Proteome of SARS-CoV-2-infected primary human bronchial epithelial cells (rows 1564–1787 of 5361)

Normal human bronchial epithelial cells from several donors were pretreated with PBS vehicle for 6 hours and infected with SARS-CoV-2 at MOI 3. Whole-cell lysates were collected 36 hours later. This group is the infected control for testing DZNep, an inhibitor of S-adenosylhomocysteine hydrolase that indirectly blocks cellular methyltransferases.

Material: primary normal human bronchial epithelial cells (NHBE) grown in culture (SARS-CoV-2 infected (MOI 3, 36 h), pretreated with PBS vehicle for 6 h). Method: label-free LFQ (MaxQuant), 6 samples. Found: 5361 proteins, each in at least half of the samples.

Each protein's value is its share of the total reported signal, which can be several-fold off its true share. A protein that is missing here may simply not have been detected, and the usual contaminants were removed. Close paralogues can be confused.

Ubiquitin-conjugating enzyme E2 Z (UBE2Z): 60 ppm; FMR1-interacting protein NUFIP2 (NUFIP2): 60 ppm; Protein phosphatase 1G (PPM1G): 60 ppm; Protein PRRC2A (PRRC2A): 59 ppm; Prolow-density lipoprotein receptor-related protein 1 (LRP1): 59 ppm; Damage-control phosphatase ARMT1 (ARMT1): 59 ppm; Caveolae-associated protein 3 (CAVIN3): 59 ppm; SWI/SNF complex subunit SMARCC2 (SMARCC2): 59 ppm; Chromodomain-helicase-DNA-binding protein 2 (CHD2): 59 ppm; Sorting nexin-9 (SNX9): 59 ppm; AP-2 complex subunit mu (AP2M1): 59 ppm; RNA-binding protein 4 (RBM4): 59 ppm; Neuroplastin (NPTN): 59 ppm; Endoplasmic reticulum resident protein 29 (ERP29): 59 ppm; Coatomer subunit zeta-1 (COPZ1): 59 ppm; Coiled-coil domain-containing protein 6 (CCDC6): 59 ppm; AP-1 complex subunit mu-1 (AP1M1): 59 ppm; Heterogeneous nuclear ribonucleoprotein D-like (HNRNPDL): 59 ppm; Activating signal cointegrator 1 (TRIP4): 58 ppm; Peroxisomal acyl-coenzyme A oxidase 3 (ACOX3): 58 ppm; Arylsulfatase A (ARSA): 58 ppm; ADP-ribosylation factor GTPase-activating protein 3 (ARFGAP3): 58 ppm; Eukaryotic translation initiation factor 1A, X-chromosomal (EIF1AX/EIF1AY): 58 ppm; Nuclear factor NF-kappa-B p105 subunit (NFKB1): 58 ppm; STAM-binding protein (STAMBP): 58 ppm; Outer mitochondrial transmembrane helix translocase (ATAD1): 58 ppm.
Pleckstrin homology domain-containing family G member 3 (PLEKHG3): 58 ppm; Casein kinase II subunit alpha' (CSNK2A2): 58 ppm; Ubiquitin recognition factor in ER-associated degradation protein 1 (UFD1): 58 ppm; NADH dehydrogenase [ubiquinone] iron-sulfur protein 3, mitochondrial (NDUFS3): 58 ppm; SRA stem-loop-interacting RNA-binding protein, mitochondrial (SLIRP): 58 ppm; GRB10-interacting GYF protein 2 (GIGYF2): 58 ppm; Coronin-7 (CORO7): 58 ppm; Toll-interacting protein (TOLLIP): 58 ppm; Adenylosuccinate lyase (ADSL): 58 ppm; Complement component 1 Q subcomponent-binding protein, mitochondrial (C1QBP): 58 ppm; Mitogen-activated protein kinase 13 (MAPK13): 58 ppm; Quinone oxidoreductase PIG3 (TP53I3): 57 ppm; Guanine nucleotide-binding protein G(I)/G(S)/G(T) subunit beta-2 (GNB2): 57 ppm; Protein lin-7 homolog C (LIN7C): 57 ppm; Protein TANC1 (TANC1): 57 ppm; Rho GTPase-activating protein 17 (ARHGAP17): 57 ppm; GMP reductase 2 (GMPR2): 57 ppm; Ankyrin repeat and LEM domain-containing protein 2 (ANKLE2): 57 ppm; Nucleolysin TIAR (TIAL1): 57 ppm; Pyridoxal-dependent decarboxylase domain-containing protein 1 (PDXDC1): 57 ppm; DnaJ homolog subfamily C member 10 (DNAJC10): 57 ppm; Secernin-1 (SCRN1): 57 ppm; NADH dehydrogenase [ubiquinone] flavoprotein 1, mitochondrial (NDUFV1): 57 ppm; MOB kinase activator 1A (MOB1A): 57 ppm; Ataxin-2 (ATXN2): 57 ppm; Melanoma-associated antigen D2 (MAGED2): 57 ppm.
Protein BRICK1 (BRK1): 57 ppm; Ensconsin (MAP7): 57 ppm; E3 ubiquitin-protein ligase NEDD4-like (NEDD4L): 57 ppm; Rab GDP dissociation inhibitor alpha (GDI1): 57 ppm; Actin-binding LIM protein 1 (ABLIM1): 57 ppm; CTTNBP2 N-terminal-like protein (CTTNBP2NL): 57 ppm; Nucleolar protein 58 (NOP58): 56 ppm; Integrin alpha-5 (ITGA5): 56 ppm; D-aminoacyl-tRNA deacylase 1 (DTD1): 56 ppm; Hepatoma-derived growth factor-related protein 2 (HDGFL2): 56 ppm; Protein mab-21-like 4 (MAB21L4): 56 ppm; Parathymosin (PTMS): 56 ppm; FYVE, RhoGEF and PH domain-containing protein 6 (FGD6): 56 ppm; Protein mago nashi homolog 2 (MAGOHB/MAGOH): 56 ppm; Rab11 family-interacting protein 5 (RAB11FIP5): 56 ppm; Putative protein-lysine deacylase ABHD14B (ABHD14B): 56 ppm; Lysosomal alpha-glucosidase (GAA): 56 ppm; Eukaryotic translation initiation factor 1 (EIF1/EIF1B): 55 ppm; DNA fragmentation factor subunit alpha (DFFA): 55 ppm; Adaptin ear-binding coat-associated protein 2 (NECAP2): 55 ppm; YTH domain-containing family protein 2 (YTHDF2): 55 ppm; Copine-1 (CPNE1): 55 ppm; A disintegrin and metalloproteinase with thrombospondin motifs 1 (ADAMTS1): 55 ppm; Immunity-related GTPase family Q protein (IRGQ): 55 ppm; Succinate--CoA ligase [ADP-forming] subunit beta, mitochondrial (SUCLA2): 55 ppm; Coiled-coil domain-containing protein 50 (CCDC50): 55 ppm.
Neutral cholesterol ester hydrolase 1 (NCEH1): 55 ppm; Exocyst complex component 6B (EXOC6B): 55 ppm; Pleckstrin homology-like domain family B member 2 (PHLDB2): 55 ppm; SHC-transforming protein 1 (SHC1): 55 ppm; Tuftelin (TUFT1): 55 ppm; V-type proton ATPase subunit F (ATP6V1F): 55 ppm; Choline-phosphate cytidylyltransferase A (PCYT1A): 55 ppm; FAST kinase domain-containing protein 4 (TBRG4): 55 ppm; Fibroblast growth factor-binding protein 1 (FGFBP1): 55 ppm; Epoxide hydrolase 1 (EPHX1): 55 ppm; Ceramide transfer protein (CERT1): 55 ppm; UBX domain-containing protein 4 (UBXN4): 54 ppm; ARF GTPase-activating protein GIT1 (GIT1): 54 ppm; ADP-dependent glucokinase (ADPGK): 54 ppm; Mitogen-activated protein kinase 3 (MAPK3): 54 ppm; DnaJ homolog subfamily C member 5 (DNAJC5): 54 ppm; RNA-binding protein 8A (RBM8A): 54 ppm; Protein PAT1 homolog 1 (PATL1): 54 ppm; Protein PRR14L (PRR14L): 54 ppm; Golgi-associated PDZ and coiled-coil motif-containing protein (GOPC): 54 ppm; H/ACA ribonucleoprotein complex subunit DKC1 (DKC1): 54 ppm; Serine/threonine-protein phosphatase PGAM5, mitochondrial (PGAM5): 54 ppm; Deubiquitinating protein VCPIP1 (VCPIP1): 54 ppm; Small ribosomal subunit protein eS25 (RPS25): 54 ppm; Adenine phosphoribosyltransferase (APRT): 54 ppm; Unconventional myosin-Va (MYO5A): 54 ppm.
c-Myc-binding protein (MYCBP): 54 ppm; Complement C3 (C3): 54 ppm; Exocyst complex component 7 (EXOC7): 54 ppm; Pinin (PNN): 54 ppm; Alpha-parvin (PARVA): 54 ppm; Protein phosphatase Slingshot homolog 3 (SSH3): 54 ppm; Sodium bicarbonate cotransporter 3 (SLC4A7): 54 ppm; DnaJ homolog subfamily B member 2 (DNAJB2): 54 ppm; Anterior gradient protein 2 homolog (AGR2): 54 ppm; Nuclear pore glycoprotein p62 (NUP62): 54 ppm; Calcium/calmodulin-dependent protein kinase type II subunit delta (CAMK2D): 53 ppm; Eukaryotic initiation factor 4A-III (EIF4A3): 53 ppm; ADP-ribosylhydrolase ARH3 (ADPRS): 53 ppm; Importin subunit alpha-4 (KPNA3): 53 ppm; Membrane-associated progesterone receptor component 2 (PGRMC2): 53 ppm; Acetyl-coenzyme A synthetase, cytoplasmic (ACSS2): 53 ppm; Superkiller complex protein 8 (SKIC8): 53 ppm; Ubiquitin carboxyl-terminal hydrolase 15 (USP15): 53 ppm; Disco-interacting protein 2 homolog B (DIP2B): 53 ppm; Inactive C-alpha-formylglycine-generating enzyme 2 (SUMF2): 53 ppm; NEDD8-conjugating enzyme Ubc12 (UBE2M): 53 ppm; RAB11-binding protein RELCH (RELCH): 53 ppm; Junctional adhesion molecule A (F11R): 53 ppm; Caspase-4 (CASP4): 53 ppm; Protein NDRG3 (NDRG3): 53 ppm; Prefoldin subunit 3 (VBP1): 53 ppm.
Ubiquitin carboxyl-terminal hydrolase isozyme L1 (UCHL1): 52 ppm; Protein O-mannosyl-transferase TMTC3 (TMTC3): 52 ppm; Amyloid beta precursor like protein 2 (APLP2): 52 ppm; WD repeat-containing protein 44 (WDR44): 52 ppm; Cytospin-A (SPECC1L): 52 ppm; Cysteine and glycine-rich protein 2 (CSRP2): 52 ppm; Breakpoint cluster region protein (BCR): 52 ppm; Protein kinase C and casein kinase substrate in neurons protein 3 (PACSIN3): 52 ppm; dCTP pyrophosphatase 1 (DCTPP1): 52 ppm; Protein S100-A12 (S100A12): 52 ppm; Tyrosine--tRNA ligase, mitochondrial (YARS2): 52 ppm; Protein PRRC1 (PRRC1): 52 ppm; Leucyl-cystinyl aminopeptidase (LNPEP): 52 ppm; ORF7a protein (7a) from Severe acute respiratory syndrome coronavirus 2: 52 ppm; Serine palmitoyltransferase 1 (SPTLC1): 52 ppm; mRNA export factor RAE1 (RAE1): 52 ppm; Oxysterol-binding protein-related protein 8 (OSBPL8): 52 ppm; Rho guanine nucleotide exchange factor 28 (ARHGEF28): 52 ppm; Adenosine deaminase (ADA): 51 ppm; WASH complex subunit 2A (WASHC2A): 51 ppm; Synapse-associated protein 1 (SYAP1): 51 ppm; Insulin-like growth factor 2 mRNA-binding protein 3 (IGF2BP3): 51 ppm; Small glutamine-rich tetratricopeptide repeat-containing protein alpha (SGTA): 51 ppm; Tyrosine-protein phosphatase non-receptor type 23 (PTPN23): 51 ppm; Monocarboxylate transporter 1 (SLC16A1): 51 ppm; General transcription factor II-I (GTF2I): 51 ppm.
Protein PBDC1 (PBDC1): 51 ppm; Methylthioribose-1-phosphate isomerase (MRI1): 51 ppm; Proline and serine-rich protein 2 (PROSER2): 51 ppm; Pyruvate dehydrogenase E1 component subunit beta, mitochondrial (PDHB): 51 ppm; Thiosulfate sulfurtransferase (TST): 51 ppm; Hypoxanthine-guanine phosphoribosyltransferase (HPRT1): 51 ppm; Prefoldin subunit 6 (PFDN6): 51 ppm; Exocyst complex component 5 (EXOC5): 51 ppm; 5'-AMP-activated protein kinase catalytic subunit alpha-1 (PRKAA1): 51 ppm; Glycolipid transfer protein (GLTP): 51 ppm; Raftlin (RFTN1): 51 ppm; N-acetylglucosamine-6-sulfatase (GNS): 50 ppm; 5'-3' exoribonuclease 2 (XRN2): 50 ppm; Band 4.1-like protein 2 (EPB41L2): 50 ppm; Gem-associated protein 5 (GEMIN5): 50 ppm; Superkiller complex protein 2 (SKIC2): 50 ppm; Lethal(2) giant larvae protein homolog 1 (LLGL1): 50 ppm; MICOS complex subunit MIC19 (CHCHD3): 50 ppm; Signal recognition particle 14 kDa protein (SRP14): 50 ppm; Secretory carrier-associated membrane protein 1 (SCAMP1): 50 ppm; Serine protease HTRA1 (HTRA1): 50 ppm; Protein transport protein Sec24D (SEC24D): 50 ppm; Mevalonate kinase (MVK): 50 ppm; Sorting nexin-2 (SNX2): 50 ppm; Volume-regulated anion channel subunit LRRC8A (LRRC8A): 50 ppm; DCC-interacting protein 13-alpha (APPL1): 50 ppm.
Casein kinase I isoform delta (CSNK1D): 50 ppm; V-type proton ATPase subunit H (ATP6V1H): 50 ppm; Choline transporter-like protein 2 (SLC44A2): 50 ppm; Mitochondrial import inner membrane translocase subunit TIM44 (TIMM44): 50 ppm; Apoptosis inhibitor 5 (API5): 50 ppm; Syntaxin-16 (STX16): 50 ppm; Sickle tail protein homolog (KIAA1217): 50 ppm; Serine/threonine-protein kinase 10 (STK10): 50 ppm; Nucleoporin p54 (NUP54): 50 ppm; Gamma-enolase (ENO2): 50 ppm; Ubiquitin-conjugating enzyme E2 H (UBE2H): 50 ppm; Protein Shroom2 (SHROOM2): 49 ppm; Glycogenin-1 (GYG1): 49 ppm; Pleckstrin homology domain-containing family A member 5 (PLEKHA5): 49 ppm; Beta-hexosaminidase subunit alpha (HEXA): 49 ppm; Endoplasmic reticulum-Golgi intermediate compartment protein 1 (ERGIC1): 49 ppm; Protein farnesyltransferase/geranylgeranyltransferase type-1 subunit alpha (FNTA): 49 ppm; Ubiquitin-conjugating enzyme E2 D1 (UBE2D1/UBE2D4): 49 ppm; Protein disulfide-isomerase TMX3 (TMX3): 49 ppm; Sideroflexin-3 (SFXN3): 49 ppm; Phospholipid hydroperoxide glutathione peroxidase GPX4 (GPX4): 49 ppm; Golgin subfamily A member 5 (GOLGA5): 49 ppm; Splicing factor 3B subunit 5 (SF3B5): 49 ppm; Oxysterol-binding protein-related protein 9 (OSBPL9): 49 ppm; Protein dpy-30 homolog (DPY30): 49 ppm; mRNA decay activator protein ZFP36L1 (ZFP36L1): 49 ppm.
Diablo IAP-binding mitochondrial protein (DIABLO): 49 ppm; Epithelial discoidin domain-containing receptor 1 (DDR1): 49 ppm; Acireductone dioxygenase (ADI1): 49 ppm; Poliovirus receptor (PVR): 49 ppm; Hematopoietic lineage cell-specific protein (HCLS1): 48 ppm; Enolase-phosphatase E1 (ENOPH1): 48 ppm; Leupaxin (LPXN): 48 ppm; Ubiquitin-like FUBI-ribosomal protein eS30 fusion protein (FAU): 48 ppm; Synaptophysin-like protein 1 (SYPL1): 48 ppm; Cleavage and polyadenylation specificity factor subunit 6 (CPSF6): 48 ppm; Eukaryotic translation initiation factor 5 (EIF5): 48 ppm; Pre-mRNA-splicing factor ATP-dependent RNA helicase DHX16 (DHX16): 48 ppm; SRSF protein kinase 1 (SRPK1): 48 ppm; Clathrin light chain A (CLTA): 48 ppm; Polypeptide N-acetylgalactosaminyltransferase 3 (GALNT3): 48 ppm; Ras-related protein Ral-B (RALB): 48 ppm.